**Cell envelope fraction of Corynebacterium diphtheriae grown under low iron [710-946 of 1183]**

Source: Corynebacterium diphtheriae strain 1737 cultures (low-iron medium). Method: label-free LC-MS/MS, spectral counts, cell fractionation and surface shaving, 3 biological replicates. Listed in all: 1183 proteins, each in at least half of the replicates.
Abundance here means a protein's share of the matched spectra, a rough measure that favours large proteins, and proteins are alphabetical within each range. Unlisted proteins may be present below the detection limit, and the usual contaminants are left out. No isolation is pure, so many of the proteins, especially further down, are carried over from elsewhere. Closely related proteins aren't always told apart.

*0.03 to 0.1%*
• atrC (Putative ABC transport system ATP-binding protein)
• clpP2 (ATP-dependent Clp protease proteolytic subunit 2)
• cobM (Precorrin-4 C11-methyltransferase)
• deoD (Uridine phosphorylase)
• DIP0119 (Schlafen AlbA-2 domain-containing protein)
• DIP0127 (Putative MarR-family regulatory protein)
• DIP0135 (Putative oxidoreductase)
• DIP0157 (Putative secreted protein)
• DIP0174 (Putative ABC transport system, ATP-binding protein)
• DIP0321 (Putative ABC transport system ATP-binding protein)
• DIP0411 (Putative electron transport related protein)
• DIP0445 (Putative membrane protein)
• DIP0492 (Putative molybdopterin biosynthesis protein)
• DIP0514 (Putative oligopeptide transport system integral membrane protein)
• DIP0520 (Putative deacetylase)
• DIP0630 (Putative methionine biosynthesis-related protein)
• DIP0633 (Putative exodeoxyribonuclease)
• DIP0679 (TIGR03089 family protein)
• DIP0685 (Metallopeptidase family protein)
• DIP0711 (DUF4288 domain-containing protein)
• DIP0723 (DNA helicase)
• DIP0805 (Putative DNA methylase)
• DIP0806 (Putative phage protein)
• DIP0862 (UTP--glucose-1-phosphate uridylyltransferase)
• DIP0863 (Molybdopterin molybdenumtransferase)
• DIP0993 (Putative methyltransferase)
• DIP1001 (Putative exported protein)
• DIP1006 (Shikimate 5-dehydrogenase family protein)
• DIP1023 (SNF2/RAD54 family protein)
• DIP1144 (Putative secreted protein)
• DIP1163 (Putative membrane protein)
• DIP1214 (4HBT domain-containing protein)
• DIP1236 (Putative precorrin-6Y C5,15-methyltransferase)
• DIP1287 (UPF0210 protein DIP1287)
• DIP1503 (Putative membrane protein)
• DIP1542 (Putative amino acid carrier protein)
• DIP1587 (Putative L-asparaginase)
• DIP1631 (Fe-S_biosyn domain-containing protein)
• DIP1642 (Putative membrane protein)
• DIP1683 (Low molecular weight protein-tyrosine-phosphatase)
• DIP1718 (Putative PhoH-like protein)
• DIP1746 (Putative xylulose kinase)
• DIP1967 (Putative exported protein)
• DIP1978 (Putative exported protein)
• DIP2067 (Uncharacterized protein)
• DIP2070 (Putative membrane protein)
• DIP2300 (Putative DNA-binding protein)
• DIP2368 (Putative tRNA nucleotidyltransferase)
• DIP2371 (Putative conserved integral membrane protein)
• DIP2375 (Putative hydrolase)
• era (GTPase Era)
• folK (2-amino-4-hydroxy-6-hydroxymethyldihydropteridine diphosphokinase)
• frr (Ribosome-recycling factor)
• ftsI (Putative penicillin-binding (Cell division related) protein)
• glgC (Glucose-1-phosphate adenylyltransferase)
• glgE (Alpha-1,4-glucan:maltose-1-phosphate maltosyltransferase)
• gmk (Guanylate kinase)
• hemE (Uroporphyrinogen decarboxylase)
• hmuO (Heme oxygenase)
• leuB (3-isopropylmalate dehydrogenase)
• lexA (LexA repressor)
• lysG (Lysine export transcriptional regulatory protein LysG)
• mapB (Methionine aminopeptidase)
• miaA (tRNA dimethylallyltransferase)
• mshA (D-inositol 3-phosphate glycosyltransferase)
• recF (DNA replication and repair protein RecF)
• ribF (Riboflavin biosynthesis protein)
• rimP (Ribosome maturation factor RimP)
• rsmI (Ribosomal RNA small subunit methyltransferase I)
• sepF (Cell division protein SepF)
• thiO (Putative thiamine biosynthesis oxidoreductase)
• thyA (Thymidylate synthase)
• trmB (tRNA (guanine-N(7)-)-methyltransferase)

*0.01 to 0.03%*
• apt (Adenine phosphoribosyltransferase)
• argF (Ornithine carbamoyltransferase)
• bioD (ATP-dependent dethiobiotin synthetase BioD)
• clpX (ATP-dependent Clp protease ATP-binding subunit ClpX)
• cobQ (Cobyric acid synthase)
• csd (Cysteine desulfurase)
• dcd (dCTP deaminase, dUMP-forming)
• def (Peptide deformylase)
• DIP0034 (Putative adenylyltransferase)
• DIP0136 (Putative lipoprotein)
• DIP0155 (Putative secreted protein)
• DIP0165 (Uncharacterized protein)
• DIP0177 (Putative quinone oxidoreductase)
• DIP0235 (Putative fimbrial subunit)
• DIP0246 (tRNA adenosine deaminase)
• DIP0250 (Putative membrane protein)
• DIP0265 (Putative nitroreductase)
• DIP0329 (Opt family protein. Putative membrane protein)
• DIP0333 (DNA polymerase III subunit delta')
• DIP0348 (Fido domain-containing protein)
• DIP0357 (Putative secreted bifunctional (Alpha-amylase and endo-alpha-glucosidase): starch degradation and integral membrane protein)
• DIP0361 (dTDP-4-dehydrorhamnose reductase)
• DIP0363 (Aminopeptidase N)
• DIP0383 (DUF2505 domain-containing protein)
• DIP0414 (Putative cytochrome C related protein)
• DIP0427 (Putative lactate dehydrogenase)
• DIP0428 (Putative FAD-linked oxidoreductase)
• DIP0484 (Putative ABC transport system ATP-binding protein)
• DIP0518 (Putative regulatory protein sugar kinase)
• DIP0544 (Putative secreted protein)
• DIP0568 (Alanine racemase)
• DIP0569 (tRNA threonylcarbamoyladenosine biosynthesis protein TsaE)
• DIP0598 (Putative membrane protein)
• DIP0600 (Putative two component system response regulator)
• DIP0606 (Sucrase ferredoxin)
• DIP0607 (Putative membrane protein)
• DIP0610 (Putative ABC transport system secreted protein)
• DIP0616 (Putative ABC transport system ATP-binding protein)
• DIP0637 (Putative peptidoglycan synthesis related protein)
• DIP0661 (Putative biotin synthesis-related regulatory protein)
• DIP0681 (Putative glycosyl transferase)
• DIP0690 (Putative secreted protein)
• DIP0705 (Ribosome small subunit-dependent GTPase A)
• DIP0737 (Putative membrane protein)
• DIP0744 (Histidinol-phosphatase)
• DIP0755 (Putative lantibiotic ABC-transport system, ATP-binding protein)
• DIP0772 (DNA helicase)
• DIP0773 (Putative DNA-binding protein)
• DIP0777 (Putative secreted protein)
• DIP0790 (Putative membrane protein)
• DIP0829 (DNA-(apurinic or apyrimidinic site) lyase)
• DIP0833 (Putative succinate-semialdehyde dehydrogenase)
• DIP0856 (Putative serine protease)
• DIP0878 (ABM domain-containing protein)
• DIP0902 (Putative hydrolase)
• DIP0935 (Putative phosphinothricin N-acetyltransferase)
• DIP0944 (Putative membrane protein)
• DIP0958 (Putative peptide transport system membrane protein)
• DIP0961 (Putative ABC transport system ATP-binding protein)
• DIP0966 (DUF402 domain-containing protein)
• DIP1003 (Putative ABC transport system, ATP-binding protein)
• DIP1012 (Putative sodium:solute symporter)
• DIP1028 (Putative MarR-family transcriptional regulator)
• DIP1033 (L-lactate permease)
• DIP1038 (Putative fatty acid-CoA ligase)
• DIP1057 (Putative methylmalonyl-CoA epimerase)
• DIP1064 (Putative thioredoxin-like protein)
• DIP1067 (Putative ABC transport system, ATP-binding protein)
• DIP1069 (Thump_like domain-containing protein)
• DIP1093 (GST C-terminal domain-containing protein)
• DIP1158 (Putative hydrolase)
• DIP1175 (UPF0434 protein DIP1175)
• DIP1187 (Putative regulatory protein)
• DIP1216 (Methyltransf_25 domain-containing protein)
• DIP1218 (Cyclopropane-fatty-acyl-phospholipid synthase)
• DIP1223 (Putative secreted protein)
• DIP1228 (Putative membrane protein)
• DIP1238 (Putative dipeptidase)
• DIP1244 (WYL domain-containing protein)
• DIP1349 (Putative pre-16S rRNA nuclease)
• DIP1357 (ABC transporter ATP-binding protein)
• DIP1370 (SBP_bac_5 domain-containing protein)
• DIP1390 (Putative secreted protein)
• DIP1395 (DUF3000 domain-containing protein)
• DIP1417 (PAC2 family protein)
• DIP1418 (Putative helicase)
• DIP1437 (Putative oxidoreductase)
• DIP1445 (DUF349 domain-containing protein)
• DIP1481 (Putative secreted protein)
• DIP1483 (Peroxide stress protein YaaA)
• DIP1556 (Putative membrane protein)
• DIP1586 (Putative secreted protein)
• DIP1594 (Purine nucleoside phosphorylase)
• DIP1611 (Methylenetetrahydrofolate reductase)
• DIP1614 (Rv2175c_C domain-containing protein)
• DIP1638 (Putative oxidoreductase)
• DIP1719 (Ribosomal RNA small subunit methyltransferase E)
• DIP1761 (Putative exported protein)
• DIP1840 (Isochorismatase domain-containing protein)
• DIP1874 (Pyridoxamine 5'-phosphate oxidase family protein)
• DIP1904 (PhoU domain-containing protein)
• DIP1912 (Putative secreted protein)
• DIP1935 (Histidine kinase)
• DIP1986 (Hydrolase_4 domain-containing protein)
• DIP1993 (Pantoate--beta-alanine ligase (AMP-forming))
• DIP2012 (Putative fimbrial associated sortase-like protein)
• DIP2016 (PPK2 domain-containing protein)
• DIP2030 (Putative NAD(P)H-dependent reductase)
• DIP2032 (Putative protease)
• DIP2062 (Putative surface anchored protein)
• DIP2110 (Putative oxidoreductase)
• DIP2111 (Putative hydrolase)
• DIP2136 (Putative aminotransferase)
• DIP2207 (Conserved putative secreted protein)
• DIP2227 (Probable surface-anchored fimbrial subunit)
• DIP2252 (Putative conserved integral membrane protein)
• DIP2262 (Putative oxidoreductase)
• DIP2281 (NYN domain-containing protein)
• DIP2334 (Putative dihydroxyacetone kinase sununit)
• DIP2341 (Putative integral membrane transport protein)
• DIP2344 (Aldose epimerase)
• DIP2379 (Membrane protein insertase YidC)
• dut (Deoxyuridine 5'-triphosphate nucleotidohydrolase)
• folP (Dihydropteroate synthase)
• galT (Galactose-1-phosphate uridylyltransferase)
• gatD (Lipid II isoglutaminyl synthase (glutamine-hydrolyzing) subunit GatD)
• glnA1 (Glutamine synthetase)
• glnD ([protein-PII] uridylyltransferase)
• greA (Transcription elongation factor GreA)
• hemB (Delta-aminolevulinic acid dehydratase)
• hisH (Imidazole glycerol phosphate synthase subunit HisH)
• HtaC (Putative membrane protein)
• infA (Translation initiation factor IF-1)
• mtrB (Histidine kinase)
• murI (Glutamate racemase)
• murT (Lipid II isoglutaminyl synthase (glutamine-hydrolyzing) subunit MurT)
• nucS (Endonuclease NucS)
• nusB (Transcription antitermination protein NusB)
• odhI (Oxoglutarate dehydrogenase inhibitor)
• panC (Pantothenate synthetase)
• pbpA (Putative secreted penicillin-binding protein)
• pgl (6-phosphogluconolactonase)
• proA (Gamma-glutamyl phosphate reductase)
• proC (Pyrroline-5-carboxylate reductase)
• prsA (Ribose-phosphate pyrophosphokinase)
• purC (Phosphoribosylaminoimidazole-succinocarboxamide synthase)
• pyrR (Bifunctional protein PyrR)
• radA (DNA repair protein RadA)
• regX3 (Putative two component system response regulator)
• rlmN (Probable dual-specificity RNA methyltransferase RlmN)
• rplX (Large ribosomal subunit protein uL24)
• rpmC (Large ribosomal subunit protein uL29)
• rpmF (Large ribosomal subunit protein bL32)
• rpmG (Large ribosomal subunit protein bL33)
• rpoZ (DNA-directed RNA polymerase subunit omega)
• rpsS (Small ribosomal subunit protein uS19)
• secE (Protein translocase subunit SecE)
• smc (Chromosome partition protein Smc)
• tatB (Sec-independent protein translocase protein TatB)
• tatC (Sec-independent protein translocase protein TatC)
• tesB (Putative acyl-CoA thioesterase II)
• trmD (tRNA (guanine-N(1)-)-methyltransferase)
• trpD (Anthranilate phosphoribosyltransferase)
• tsnR (Putative rRNA methyltransferase)